== Mus musculus Kcnk10 (Potassium channel subfamily K member 10) [Q8BUW1] ==

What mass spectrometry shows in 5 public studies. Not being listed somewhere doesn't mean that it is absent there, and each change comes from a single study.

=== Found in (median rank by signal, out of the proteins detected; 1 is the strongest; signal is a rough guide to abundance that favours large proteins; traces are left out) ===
* primary neurons; #2800 of 9200 (1 study)
* cortical neurons; #4700 of 6900 (3 studies, 2700 to 5900)

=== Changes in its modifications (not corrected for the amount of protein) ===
* S409 phosphorylation (Q8BUW1): pilocarpine-induced status epilepticus vs mock treatment, both 24 h after, diazepam given to both, in hippocampus of adult male C57BL/6N mice: 1.3× higher (n=4)